== Zea mays Os07g0662500 – Elongation factor 1-beta ==

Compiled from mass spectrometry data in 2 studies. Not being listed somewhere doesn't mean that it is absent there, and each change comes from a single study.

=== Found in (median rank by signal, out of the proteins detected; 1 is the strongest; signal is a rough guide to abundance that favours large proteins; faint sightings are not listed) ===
• leaf (Zea mays with Bipolaris maydis) — rank 120 of 680 (1 study)
• embryo — rank 600 of 1700 (1 study)
• callus — rank 800 of 1400 (1 study)

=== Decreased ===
• mature embryo vs immature embryo, in mature zygotic embryos of maize Tuxpeño VS-535 vs immature zygotic embryos of maize Tuxpeño VS-535: 1.6-fold (n=3)